Title: ndufs2 (NADH dehydrogenase [ubiquinone] iron-sulfur protein 2, mitochondrial), Xenopus tropicalis [A0A6I8PSA7]

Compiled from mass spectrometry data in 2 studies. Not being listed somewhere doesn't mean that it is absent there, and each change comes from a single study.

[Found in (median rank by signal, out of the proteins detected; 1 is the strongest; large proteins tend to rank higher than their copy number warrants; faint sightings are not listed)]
  embryo; rank 750 of 1900 (1 study)
  toe tip with claw; rank 1100 of 2100 (1 study)
  toe tip; rank 1500 of 2300 (1 study)